## Mus musculus Sned1 – Sushi, nidogen and EGF-like domain-containing protein 1 [Q70E20]

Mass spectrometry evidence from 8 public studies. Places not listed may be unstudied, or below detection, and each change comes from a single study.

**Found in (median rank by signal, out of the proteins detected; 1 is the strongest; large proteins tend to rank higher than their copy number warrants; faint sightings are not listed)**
• cerebrospinal fluid  #1100 of 1900 (3 studies, 1000 to 1200)
• blood plasma  #1600 of 2400 (1 study)

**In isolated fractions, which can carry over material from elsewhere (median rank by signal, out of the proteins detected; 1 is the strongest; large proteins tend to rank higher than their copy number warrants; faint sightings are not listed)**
• 3T3-J2 fibroblasts, culture medium  #64 of 1100 (1 study)

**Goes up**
• spared nerve injury vs sham surgery, 14 days after — sciatic nerve of 4-week-old female mice — 1.8x (n=5)

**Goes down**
• 1 µM angiotensin II vs control — small extracellular vesicles from mouse brain endothelial cells — 2.2x (n=3)
• BB94 vs DMSO — conditioned medium of cultured pancreatic cancer cells derived from KPCP mouse tumors — 1.8x (n=3)